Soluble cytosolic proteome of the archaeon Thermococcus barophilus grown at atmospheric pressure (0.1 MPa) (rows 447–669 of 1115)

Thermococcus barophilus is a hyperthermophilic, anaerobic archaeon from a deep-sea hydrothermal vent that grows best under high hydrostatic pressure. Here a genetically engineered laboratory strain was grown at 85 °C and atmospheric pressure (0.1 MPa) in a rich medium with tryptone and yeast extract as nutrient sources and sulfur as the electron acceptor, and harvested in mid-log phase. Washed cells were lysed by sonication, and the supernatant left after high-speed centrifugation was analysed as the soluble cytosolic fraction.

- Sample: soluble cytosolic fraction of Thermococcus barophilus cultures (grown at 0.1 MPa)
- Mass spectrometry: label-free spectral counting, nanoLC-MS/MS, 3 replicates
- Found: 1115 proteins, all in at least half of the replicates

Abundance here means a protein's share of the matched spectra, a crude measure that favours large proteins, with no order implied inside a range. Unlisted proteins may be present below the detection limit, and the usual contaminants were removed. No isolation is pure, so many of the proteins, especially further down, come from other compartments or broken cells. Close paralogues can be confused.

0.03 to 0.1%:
adkA (Adenylate kinase); cetZ (Tubulin-like protein CetZ); cmk (Cytidylate kinase); eif2a (Translation initiation factor 2 subunit alpha); htpX (Protease HtpX homolog); hypA (Hydrogenase maturation factor HypA); map (Methionine aminopeptidase); mfnA (Probable L-aspartate decarboxylase); mre11 (DNA double-strand break repair protein Mre11).
mtaD (5-methylthioadenosine/S-adenosylhomocysteine deaminase); nac (Nascent polypeptide-associated complex protein); nusA (Probable transcription termination protein NusA); panB (3-methyl-2-oxobutanoate hydroxymethyltransferase); pfkC (ADP-specific phosphofructokinase); priS (DNA primase small subunit PriS); purD (Phosphoribosylamine--glycine ligase); purL (Phosphoribosylformylglycinamidine synthase subunit PurL); pyrD (Dihydroorotate dehydrogenase).
pyrE (Orotate phosphoribosyltransferase); pyrF (Orotidine 5'-phosphate decarboxylase); pyrH (Uridylate kinase); rpiA (Ribose-5-phosphate isomerase A); rpl10e (50S ribosomal protein L10e); rpl12 (50S ribosomal protein L12); rpl15 (50S ribosomal protein L15); rpl15e (50S ribosomal protein L15e); rpl18a (50S ribosomal protein L18Ae).
rpl2 (50S ribosomal protein L2); rpl21e (50S ribosomal protein L21e); rpl23 (50S ribosomal protein L23); rpl24 (50S ribosomal protein L24); rpl30e (50S ribosomal protein L30e); rpo5 (DNA-directed RNA polymerase subunit Rpo5); rps10 (30S ribosomal protein S10); rps12 (30S ribosomal protein S12); rps17e (30S ribosomal protein S17e).
rps19p (30S ribosomal protein S19P); rps28e (30S ribosomal protein S28e); rps6e (30S ribosomal protein S6e); rps8 (30S ribosomal protein S8); rqcH (Archaeal Rqc2 homolog aRqcH); rrp4 (Exosome complex component Rrp4); rtcA (RNA 3'-terminal phosphate cyclase); taw1 (S-adenosyl-L-methionine-dependent tRNA 4-demethylwyosine synthase); tdk (Thymidine kinase).
TERMP_00009 (Mannose-6-phosphate isomerase); TERMP_00030 (Acetamidase/formamidase); TERMP_00031 (ABC transporter ATP-binding protein); TERMP_00046 (Uncharacterized protein); TERMP_00063 (Asparagine--tRNA ligase-like protein); TERMP_00071 (KaiC-like domain-containing protein); TERMP_00073 (Metal-dependent hydrolase); TERMP_00075 (NurA domain-containing protein); TERMP_00088 (Cell division protein SepF).
TERMP_00099 (Protein translation factor SUI1 homolog); TERMP_00137 (Phosphopyruvate hydratase); TERMP_00144 (Isopentenyl phosphate kinase); TERMP_00161 (Ribosome maturation protein SDO1 homolog); TERMP_00178 (ATP-dependent DNA ligase); TERMP_00182 (L-fucose isomerase C-terminal domain-containing protein); TERMP_00188 (Lysine 2,3-aminomutase); TERMP_00218 (Hydrolase_4 domain-containing protein); TERMP_00219 (Predicted permease).
TERMP_00222 (Glycerophosphoryl diester phosphodiesterase); TERMP_00227 (Glycerol-3-phosphate dehydrogenase); TERMP_00230 (Lipoprotein); TERMP_00260 (Transcriptional regulator); TERMP_00262 (Adenine phosphoribosyltransferase); TERMP_00288 (Oxaloacetate decarboxylase, alpha subunit); TERMP_00299 (Putative snRNP Sm-like protein); TERMP_00316 (Ferrous iron transport protein B); TERMP_00321 (Transcriptional regulator).
TERMP_00334 (Glyceraldehyde 3-phosphate phosphatase); TERMP_00340 (Transcription factor S); TERMP_00351 (Rubrerythrin domain-containing protein); TERMP_00370 (Helix-turn-helix type 11 domain-containing protein); TERMP_00371 (Rubrerythrin); TERMP_00389 (Uncharacterized protein); TERMP_00443 (Beta-ribofuranosylaminobenzene 5'-phosphate synthase); TERMP_00450 (CBS domain-containing protein); TERMP_00458 (Aspartate racemase).
TERMP_00483 (Ph1570 domain-containing protein); TERMP_00484 (Protease IV); TERMP_00488 (DUF2067 domain-containing protein); TERMP_00500 (RNA-binding protein); TERMP_00514 (Putative ABC transporter periplasmic binding protein); TERMP_00561 (Inosine-5'-monophosphate dehydrogenase-like protein I); TERMP_00564 (Kef-type K+ transport system protein); TERMP_00574 (Amidohydro-rel domain-containing protein); TERMP_00611 (2-oxoglutarate oxidoreductase, alpha subunit).
TERMP_00612 (2-oxoglutarate oxidoreductase, beta subunit); TERMP_00613 (2-oxoglutarate oxidoreductase, gamma subunit); TERMP_00620 (S-layer protein C-terminal domain-containing protein); TERMP_00623 (Nucleoside-triphosphatase TERMP_00623); TERMP_00626 (Alcohol dehydrogenase); TERMP_00651 (Cupin_2 domain-containing protein); TERMP_00668 (Transcriptional regulator); TERMP_00719 (Molybdenum cofactor biosynthesis MoaB-like protein); TERMP_00756 (Glyceraldehyde 3-phosphate phosphatase).
TERMP_00760 (Uncharacterized protein); TERMP_00766 (Uncharacterized protein); TERMP_00769 (Pyruvate kinase); TERMP_00816 (Archaeal heat shock regulator); TERMP_00829 (KaiC-like domain-containing protein); TERMP_00830 (KaiC-like domain-containing protein); TERMP_00836 (CBS domain-containing protein); TERMP_00839 (IscU/NifU-like Fe-S cluster assembly scaffold protein); TERMP_00851 (KaiC-like domain-containing protein).
TERMP_00855 (NADH-ubiquinone oxidoreductase chain C); TERMP_00861 (Putative Na(+) H(+) antiporter subunit B); TERMP_00865 (Putative Na(+) H(+) antiporter subunit E); TERMP_00866 (ACT domain-containing protein); TERMP_00868 (UDP-N-acetylglucosamine 2-epimerase); TERMP_00878 (Uncharacterized protein); TERMP_00900 (THUMP domain-containing protein); TERMP_00908 (Endoribonuclease); TERMP_00931 (Uncharacterized protein).
TERMP_00948 (Uncharacterized protein); TERMP_00952 (CRISPR-associated endoribonuclease); TERMP_00956 (dCMP deaminase); TERMP_00983 (Transcriptional regulator); TERMP_00988 (DUF1884 domain-containing protein); TERMP_00991 (Predicted glutamine amidotransferase class I); TERMP_00997 (Acetyl-CoA:acetoacetyl-CoA transferase); TERMP_00999 (Inosine-5'-monophosphate dehydrogenase like protein); TERMP_01014 (Nitro_FeMo-Co domain-containing protein).
TERMP_01019 (D-aminopeptidase); TERMP_01042 (Allophanate hydrolase 2 subunit 2); TERMP_01045 (DUF63 family protein); TERMP_01057 (Methylmalonyl-CoA epimerase); TERMP_01058 (ArgK-like periplasmic protein kinase); TERMP_01063 (ATPase); TERMP_01067 (Cell wall-binding repeat 2 family protein); TERMP_01069 (Uncharacterized protein); TERMP_01097 (DNA-binding protein TERMP_01097).
TERMP_01126 (Transcriptional regulator); TERMP_01192 (Uncharacterized protein); TERMP_01204 (Flagellin); TERMP_01215 (Translation initiation factor 2); TERMP_01229 (Exonuclease); TERMP_01267 (Uncharacterized protein); TERMP_01269 (Molybdopterin-guanine dinucleotide biosynthesis protein B); TERMP_01283 (KEOPS complex Cgi121-like subunit); TERMP_01286 (AAA_31 domain-containing protein).
TERMP_01308 (Uncharacterized protein); TERMP_01318 (Bacterial autolysin-like protein); TERMP_01330 (Ferredoxin); TERMP_01370 (HTH cro/C1-type domain-containing protein); TERMP_01396 (Uncharacterized protein); TERMP_01421 (ThiF-like sulfur carrier protein adenylyltransferase); TERMP_01422 (Ferritin-like protein 2); TERMP_01427 (Metal-dependent hydrolase); TERMP_01429 (AAA domain-containing protein).
TERMP_01433 (Phosphomethylpyrimidine kinase); TERMP_01436 (D-glucuronyl C5-epimerase); TERMP_01440 (Uncharacterized protein); TERMP_01442 (Dephospho-CoA kinase); TERMP_01450 (BtpA/SgcQ family protein); TERMP_01453 (UbiE/COQ5-like methyltransferase); TERMP_01456 (KaiC-like domain-containing protein); TERMP_01459 (TldD protein); TERMP_01488 (Energy-conserving NiFe-hydrogenase (Ferredoxin) beta subunit).
TERMP_01514 (Dipeptide transport ATP-binding DppD-like protein); TERMP_01529 (Periplasmic divalent cation tolerance cutA-like protein); TERMP_01534 (THUMP domain-containing protein); TERMP_01535 (ATPase_AAA_core domain-containing protein); TERMP_01572 (Acetylornithine deacetylase); TERMP_01589 (Type I site-specific deoxyribonuclease); TERMP_01595 (Site-specific DNA-methyltransferase (adenine-specific)); TERMP_01602 (NADP-dependent malic enzyme); TERMP_01609 (IdeR/DtxR-like iron-dependent repressor).
TERMP_01612 (UPF0147 protein TERMP_01612); TERMP_01614 (D-aminopeptidase); TERMP_01619 (Thiamine_BP domain-containing protein); TERMP_01623 (DNA polymerase); TERMP_01624 (2-haloalkanoic acid dehalogenase); TERMP_01633 (Uncharacterized protein); TERMP_01651 (Glycogen synthase/ADP-glucose transglucosylase); TERMP_01654 (Maltodextrin-binding protein); TERMP_01670 (KaiC domain-containing protein).
TERMP_01693 (Alanyl-tRNA synthetase); TERMP_01701 (V-type ATP synthase subunit I); TERMP_01733 (Aliphatic amidase amiE); TERMP_01787 (Lipoate-protein ligase A); TERMP_01791 (S-layer-like array protein); TERMP_01797 (Uncharacterized protein); TERMP_01810 (HTH-type transcriptional regulator); TERMP_01826 (HTH asnC-type domain-containing protein); TERMP_01829 (dITP/XTP pyrophosphatase).
TERMP_01842 (Glyco_trans_2-like domain-containing protein); TERMP_01849 (Uncharacterized protein); TERMP_01860 (NurA domain-containing protein); TERMP_01882 (Macro domain-containing protein); TERMP_01894 (ABC-type tungstate transport system periplasmic binding protein); TERMP_01897 (DUF515 domain-containing protein); TERMP_01907 (Methanol dehydrogenase regulatory protein); TERMP_01929 (2,3,4,5-tetrahydropyridine-2,6-dicarboxylate N-acetyltransferase); TERMP_01935 (PS_pyruv_trans domain-containing protein).
TERMP_01943 (CARDB domain-containing protein); TERMP_01944 (Alpha-amylase); TERMP_01963 (Uncharacterized protein); TERMP_01979 (KaiC-like domain-containing protein); TERMP_01982 (Potassium efflux system protein); TERMP_02001 (Polynucleotide 5'-hydroxyl-kinase); TERMP_02040 (5-formaminoimidazole-4-carboxamide-1-(Beta)-D-ribofuranosyl 5'-monophosphate synthetase); TERMP_02057 (CopG family transcriptional regulator); TERMP_02080 (dTDP-glucose 4,6-dehydratase).
TERMP_02090 (ATPase_2 domain-containing protein); TERMP_02111 (PINc domain-containing protein); TERMP_02116 (DUF7982 domain-containing protein); TERMP_02131 (Hypothetical NagD phosphatase); TERMP_02136 (RNA 2',3'-cyclic phosphodiesterase); TERMP_02141 (KaiC domain-containing protein); TERMP_02156 (Radical SAM core domain-containing protein); TERMP_02160 (Glycogen branching enzyme); TERMP_02169 (Polyadenylation specificity factor-like protein).
TERMP_02179 (Pyrolysin); TERMP_02190 (Nitro_FeMo-Co domain-containing protein); TERMP_02191 (Radical SAM core domain-containing protein); tgtA (tRNA-guanine(15) transglycosylase); tmcA (tRNA(Met) cytidine acetyltransferase TmcA); tmk (Probable thymidylate kinase); vapC (Ribonuclease VapC).